## Equus caballus A0A9L0RVT4 CN hydrolase domain-containing protein

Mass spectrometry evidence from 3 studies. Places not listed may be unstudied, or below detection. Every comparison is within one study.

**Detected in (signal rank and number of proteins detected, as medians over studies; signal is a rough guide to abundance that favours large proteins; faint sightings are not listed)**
* blood serum	rank 2 of 20 (1 study)
* uterine fluid	rank 22 of 360 (1 study)
* yolk sac fluid	rank 120 of 660 (1 study)

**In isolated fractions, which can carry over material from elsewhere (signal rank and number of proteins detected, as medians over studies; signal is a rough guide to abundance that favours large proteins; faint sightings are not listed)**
* blood plasma, depleted of abundant proteins	rank 140 of 930 (1 study)